Title: Cupriavidus metallidurans pldB – Lysophospholipase

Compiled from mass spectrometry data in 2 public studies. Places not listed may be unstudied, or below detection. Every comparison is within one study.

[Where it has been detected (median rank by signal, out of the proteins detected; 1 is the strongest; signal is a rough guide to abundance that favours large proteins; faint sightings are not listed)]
- cultured cells [rank 960 of 1900 (2 studies, 910 to 1000)]

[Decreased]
- Cupriavidus metallidurans CH34 cells in mineral water; copper (24 h) vs untreated: 8.5x (n=3)
- Cupriavidus metallidurans CH34 cells in mineral water; copper (5 days) vs untreated: 3.3x (n=3)